## QPCTL (Glutaminyl-peptide cyclotransferase-like protein), Homo sapiens (entries 1 to 202 of 405)

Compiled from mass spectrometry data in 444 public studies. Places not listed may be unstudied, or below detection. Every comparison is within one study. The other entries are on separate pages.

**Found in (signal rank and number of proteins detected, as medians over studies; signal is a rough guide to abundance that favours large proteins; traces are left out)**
• jejunal enteroids: #1100 of 6700 (1 study)
• bile duct: #960 of 4600 (1 study)
• SK-MEL-28 cells: #1400 of 7000 (2 studies, 1300 to 1500)
• NCI-H2030 cells: #1400 of 6200 (1 study)
• HMy2.C1R cells: #1600 of 7700 (1 study)
• hepatic stellate cells: #1600 of 6400 (1 study)
• MEG-01 cells: #1800 of 7300 (2 studies, 1600 to 2100)
• U-87 MG cells: #1900 of 7400 (3 studies, 950 to 2800)
• cultured cancer cells: #2000 of 8300 (1 study)
• SNU-387 cells: #1800 of 6300 (2 studies, 920 to 2700)
• IMR-90 cells: #2000 of 7500 (1 study)
• T-REx-293 cells: #2300 of 8900 (1 study)
• colorectal adenoma: #1800 of 5200 (2 studies, 1700 to 1800)
• cholangiocytes: #2200 of 7500 (1 study)
• SK-MEL-2 cells: #2100 of 6600 (1 study)
• 3D bone model: #1500 of 3300 (1 study)
• liver sinusoidal endothelial cells: #2300 of 6800 (1 study)
• MV4-11 cells: #2300 of 6700 (5 studies, 1400 to 3900)
• exocrine pancreas parenchyma: #2100 of 5900 (1 study)
• iPSC-derived dopaminergic neurons: #2600 of 8800 (1 study)
• bladder cancer cell lines: #1900 of 4900 (1 study)
• OV231 cells: #2400 of 7200 (1 study)
• Flp-In T-REx 293 cells: #2500 of 8300 (1 study)
• D283 Med cells: #2700 of 9600 (1 study)
• nasal mucosa: #1800 of 4000 (1 study)
• KURAMOCHI cells: #2000 of 5100 (1 study)
• glioma stem cells: #2400 of 7000 (3 studies, 1500 to 3200)
• bone marrow plasma cells: #2100 of 4900 (2 studies, 1800 to 2300)
• exocrine pancreas: #2300 of 5800 (2 studies, 2200 to 2400)
• MRC-5 cells: #2300 of 5900 (1 study)
• cultured adipocytes: #2300 of 6000 (1 study)
• THP-1 cells: #2400 of 6100 (6 studies, 1600 to 2700)
• LPS141 cells: #2500 of 6600 (1 study)
• MRC-5 cells (Homo sapiens with Simian adenovirus Y25 with Severe acute respiratory syndrome coronavirus 2): #2300 of 5900 (1 study)
• articular chondrocytes: #2600 of 7200 (1 study)
• PSN1 cells: #2900 of 8900 (1 study)
• HepG2 cells: #2600 of 7000 (16 studies, middle half 2300 to 2900)
• granulosa cells: #2100 of 4600 (3 studies, 2100 to 2400)
• brain: #2500 of 6300 (1 study)
• pancreatic cancer cells: #2400 of 5900 (2 studies, 1100 to 3700)
• CD4+ T cells: #2800 of 7700 (2 studies, 2000 to 3600)
• RCC4 cells: #2500 of 6300 (1 study)
• MFM223 and MDA-MB-231 cells: #2600 of 6900 (1 study)
• KM12 cells: #2600 of 6700 (1 study)
• Huh7 cells (Homo sapiens with MERS coronavirus): #2600 of 6900 (1 study)
• induced hepatocytes: #2500 of 5900 (1 study)
• H1299 cells: #2800 of 7500 (2 studies, 1700 to 3900)
• BT-549 cells: #2400 of 5200 (2 studies, 1500 to 3200)
• A2780 cells: #2600 of 6300 (2 studies, 2400 to 2800)
• skin tumor: #2700 of 6500 (1 study)
• LS180 cells: #3400 of 11000 (1 study)
• MIA PaCa-2 cells: #2700 of 6900 (4 studies, 2200 to 4100)
• lung adenocarcinoma cells: #2800 of 7100 (2 studies, 2100 to 3400)
• intestinal epithelial cell monolayers: #2500 of 5500 (1 study)
• prostate tumor orthograft (Homo sapiens with Mus musculus): #1800 of 3000 (1 study)
• Ramos cells: #2800 of 6700 (2 studies, 2500 to 3100)
• HT-1080 cells: #2800 of 6600 (4 studies, 2600 to 3300)
• fibroblasts: #2700 of 6200 (2 studies, 2500 to 2900)
• iPSC-derived cardioids: #2400 of 4600 (1 study)
• proximal tubular epithelial cells: #2800 of 6400 (1 study)
• trophectoderm-like cells: #3300 of 8600 (1 study)
• PEO1 cells: #2800 of 6300 (1 study)
• jejunal mucosa: #2900 of 6400 (1 study)
• bronchoalveolar lavage fluid: #2400 of 4600 (1 study)
• prostate cancer organoids: #3100 of 7100 (1 study)
• hepatocytes: #2500 of 4800 (4 studies, 2200 to 2900)
• pancreatic islets: #2800 of 5800 (2 studies, 2000 to 3600)
• cervical squamous cell carcinoma cells: #2900 of 6300 (1 study)
• HepAD38 cells: #2500 of 4400 (1 study)
• K562 cells: #3000 of 6600 (12 studies, middle half 2400 to 3300)
• endothelial colony forming cells: #3400 of 8300 (1 study)
• bone marrow mesenchymal stem cells: #2800 of 5500 (2 studies, 880 to 4700)
• Calu-3 cells: #3200 of 7400 (2 studies, 2700 to 3800)
• A375R cells: #2800 of 5600 (1 study)
• MCF-7 cells: #3300 of 7600 (10 studies, middle half 3100 to 3700)
• N/TERT-1 keratinocytes: #3100 of 6900 (1 study)
• iPSC-derived cardiomyocytes: #3600 of 8800 (2 studies, 3100 to 4000)
• iPSC-derived endothelial cells: #3100 of 6700 (1 study)
• colon organoids: #3300 of 7500 (1 study)
• pancreas: #3000 of 6200 (3 studies, 2600 to 3600)
• rectal cancer: #2400 of 4000 (1 study)
• OECM-1 cells: #3100 of 6700 (1 study)
• kidney tubular epithelial cells: #3700 of 9200 (1 study)
• aortic smooth muscle cells: #2800 of 5300 (1 study)
• DAOY cells: #3200 of 7000 (1 study)
• QBI-293 cells: #3200 of 7000 (1 study)
• Caco-2 cells: #2800 of 5200 (3 studies, 1100 to 4400)
• THP-1 macrophages: #2900 of 5600 (2 studies, 2300 to 3500)
• JHOC-5 cells: #3300 of 6900 (2 studies, 3200 to 3300)
• KM12SM cells: #3200 of 6700 (1 study)
• MDA-MB-231 cells: #3300 of 6800 (8 studies, middle half 2400 to 4100)
• enteroids: #3100 of 6300 (1 study)
• valve interstitial cells: #3500 of 7600 (1 study)
• Merkel cell carcinoma xenograft tumor (Homo sapiens with Mus musculus): #4100 of 11000 (1 study)
• iPS cells: #3400 of 7100 (2 studies, 2700 to 4100)
• HUVEC: #3700 of 8500 (3 studies, 3500 to 4300)
• umbilical vein endothelial cells: #3200 of 6200 (2 studies, 3100 to 3200)
• gingival fibroblasts (Homo sapiens with Human alphaherpesvirus 1): #2900 of 5200 (1 study)
• DLD-1 cells: #3800 of 8900 (3 studies, 3700 to 4900)
• Calu-3 cells (Homo sapiens with Severe acute respiratory syndrome coronavirus 2): #3500 of 7400 (4 studies, 2300 to 5000)
• intestinal organoid monolayers (Homo sapiens with microbial community): #3200 of 6300 (1 study)
• Huh7 cells (Homo sapiens with SARS coronavirus): #3200 of 6500 (1 study)
• MDA-MB-468 cells: #4200 of 11000 (1 study)
• AML cells: #3200 of 6300 (2 studies, 2700 to 3700)
• iPSC-derived macrophages: #3900 of 9100 (1 study)
• breast tumor: #3300 of 6700 (1 study)
• head and neck squamous cell carcinoma tumor: #3900 of 9200 (1 study)
• thoracic aorta: #3400 of 6800 (1 study)
• H441 cells: #3600 of 7700 (2 studies, 3500 to 3700)
• neural stem cells: #3800 of 8400 (2 studies)
• pancreatic stroma: #3000 of 5300 (1 study)
• CD4+ CAR-T cells: #2900 of 5100 (1 study)
• blood outgrowth endothelial cells: #3800 of 8300 (1 study)
• cortical organoids: #2900 of 4900 (1 study)
• cerebral organoids: #3600 of 7500 (3 studies, 3200 to 5200)
• GAMG cells: #3500 of 7000 (2 studies, 3100 to 3800)
• mesenchymal stem cells: #2800 of 4500 (2 studies, 1900 to 3700)
• Huh7 cells: #3600 of 7400 (9 studies, middle half 3000 to 4200)
• monocyte-derived macrophages: #3200 of 5900 (3 studies, 2300 to 3700)
• leukemic stem/progenitor cells: #3700 of 7800 (1 study)
• dermal fibroblasts: #3200 of 6100 (4 studies, 2700 to 4500)
• OVSAHO cells: #2900 of 5000 (1 study)
• lung tumor: #3400 of 6800 (2 studies, 2600 to 4300)
• iPSC-derived astrocytes: #3500 of 6900 (3 studies, 1200 to 4600)
• LX-2 cells: #3600 of 7300 (2 studies, 2800 to 4400)
• HMC3 cells: #3800 of 8100 (2 studies, 2400 to 5100)
• HFF-1 cells (Homo sapiens with Human betaherpesvirus 5): #3000 of 5100 (1 study)
• liver: #3000 of 5100 (5 studies, 820 to 3800)
• adrenal gland: #3500 of 6900 (2 studies, 3000 to 4000)
• Kasumi-1 cells: #3300 of 5900 (1 study)
• induced pluripotent stem cells: #3700 of 7700 (14 studies, middle half 2800 to 3900)
• HSMM-C3 cells: #2700 of 4100 (1 study)
• brain microvascular endothelial cells: #3000 of 4900 (5 studies, 2500 to 3200)
• SUM159PT cells: #3200 of 5500 (3 studies, 3100 to 3800)
• prostate cancer cells: #4200 of 9600 (1 study)
• liver endothelial cells: #3900 of 8400 (1 study)
• 1BR3-hTERT cells: #3700 of 7400 (1 study)
• H460 cells: #3500 of 6500 (1 study)
• OVCAR-3 cells: #4000 of 8700 (2 studies)
• SaOS-2 cells: #3600 of 7000 (1 study)
• HL-60 cells: #3300 of 5700 (1 study)
• OE33 cells: #3200 of 5500 (1 study)
• HT-29 cells: #3900 of 8000 (4 studies, 710 to 4000)
• lung endothelial cells: #4000 of 8500 (1 study)
• lentoid bodies: #4100 of 8700 (1 study)
• A431 cells: #3900 of 8000 (2 studies, 3700 to 4100)
• A375 cells: #3800 of 7400 (6 studies, 520 to 4500)
• SCaBER cells: #3200 of 5400 (1 study)
• Panc-1 cells: #4000 of 8400 (3 studies, 3700 to 4400)
• IGROV1 cells: #3200 of 5200 (1 study)
• HEK293A cells: #2900 of 4400 (1 study)
• CD8+ CAR-T cells: #3500 of 6400 (1 study)
• foreskin fibroblasts: #4200 of 9000 (1 study)
• tumor pericytes: #3300 of 5600 (1 study)
• NCI-H1975 cells: #4000 of 7900 (1 study)
• PC-3 cells: #3800 of 7200 (4 studies, 2200 to 4200)
• transplanted colon organoids: #3100 of 4700 (1 study)
• substantia nigra: #3300 of 5200 (1 study)
• LM3 cells: #3300 of 5300 (1 study)
• SK-N-BE(2) cells: #3900 of 7600 (1 study)
• SW1463 cells: #4200 of 8600 (1 study)
• kidney endothelial cells: #4200 of 8500 (1 study)
• Hs 578T cells: #3500 of 5800 (1 study)
• KYSE-270 cells: #4200 of 8300 (1 study)
• melanoma: #3600 of 6100 (2 studies, 2700 to 4400)
• CaOV3 cells: #3200 of 5000 (1 study)
• aortic endothelial cells: #4300 of 8600 (1 study)
• RD cells: #4000 of 7700 (2 studies, 3400 to 4700)
• Mono-Mac-6 cells: #3600 of 6000 (1 study)
• ARPE-19 cells: #3700 of 6600 (2 studies, 3100 to 4400)
• cardiac endothelial cells: #4200 of 8400 (1 study)
• UM-UC-3 cells: #3300 of 5200 (1 study)
• OV81.2 cells: #3900 of 7200 (1 study)
• bone marrow mesenchymal stromal cells: #3500 of 5800 (1 study)
• U2OS cells: #3800 of 6700 (9 studies, middle half 2700 to 4400)
• 22Rv1 cells: #3700 of 6300 (4 studies, 2100 to 3900)
• MOLM-13 cells: #3600 of 5800 (3 studies, 1900 to 3800)
• DKFZ-BT66 cells: #3500 of 5700 (1 study)
• U937 cells: #3600 of 5800 (5 studies, 1100 to 4400)
• gastric cancer cell lines: #4100 of 7500 (1 study)
• TEX cells: #3900 of 6800 (1 study)
• liver metastasis: #4000 of 7000 (1 study)
• HEK293 cells: #4100 of 7400 (20 studies, middle half 3400 to 4800)
• brain endothelial cells: #4400 of 8500 (1 study)
• A549 cells: #4200 of 7700 (10 studies, middle half 3000 to 4500)
• SK-MEL-239 cells: #3200 of 4700 (1 study)
• UT-7 cells: #3600 of 5900 (1 study)
• jejunal enterocytes: #3700 of 6200 (1 study)
• HEK293T cells: #4000 of 7100 (12 studies, middle half 3500 to 4400)
• keratinocytes: #3400 of 4900 (1 study)
• DU145 cells: #3800 of 6200 (2 studies, 3400 to 4100)
• mobilized peripheral blood CD34+ cells: #4400 of 8300 (1 study)
• hESC-derived organoids: #4100 of 7200 (1 study)
• LNCaP cells: #3900 of 6600 (3 studies, 3900 to 4100)
• KM12C cells: #4000 of 6800 (1 study)
• T47D cells: #4000 of 6900 (1 study)
• ME-1 cells: #3700 of 5800 (1 study)
• A549 cells (Homo sapiens with Influenza A virus): #4600 of 8800 (2 studies, 4500 to 4700)
• T cells: #3500 of 5100 (1 study)
• HCT116 cells: #4100 of 6700 (10 studies, middle half 3000 to 4400)
• HCCLM3 cells: #3800 of 5800 (1 study)
• midbrain organoids: #3900 of 6300 (1 study)